# PP_3542 DUF3203 domain-containing protein in Pseudomonas putida

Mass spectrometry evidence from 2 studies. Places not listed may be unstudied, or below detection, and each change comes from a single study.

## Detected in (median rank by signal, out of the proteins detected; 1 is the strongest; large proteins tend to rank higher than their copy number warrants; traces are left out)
  cultured cells; rank 1700 of 3700 (1 study)

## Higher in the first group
  Pseudomonas putida KT2440 engineered strain 2595; 48 h vs 8 h in deepwell plates: quantified only in deepwell 48 h (n=3)
  Pseudomonas putida KT2440 engineered strain 2595; 48 h vs 8 h in tubes: quantified only in tube 48 h (n=3)